# Nitric oxide associated 1 (Noa1) in Rattus norvegicus

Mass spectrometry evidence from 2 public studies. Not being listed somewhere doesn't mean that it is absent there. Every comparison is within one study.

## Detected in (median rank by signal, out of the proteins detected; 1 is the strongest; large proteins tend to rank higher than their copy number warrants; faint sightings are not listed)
- INS-1E cells; no. 6000 of 10000 (1 study)

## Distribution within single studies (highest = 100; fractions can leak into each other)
- fractions of INS-1E cells: membranes 100, nucleus 31, whole 27

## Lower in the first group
- thapsigargin 200 nM (24 h) vs untreated, in rat INS-1E insulinoma cells: 1.4-fold (n=2)

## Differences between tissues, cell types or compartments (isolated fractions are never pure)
- membrane fraction vs total lysate, in Rattus norvegicus INS-1E cells: 2.9-fold higher (n=3)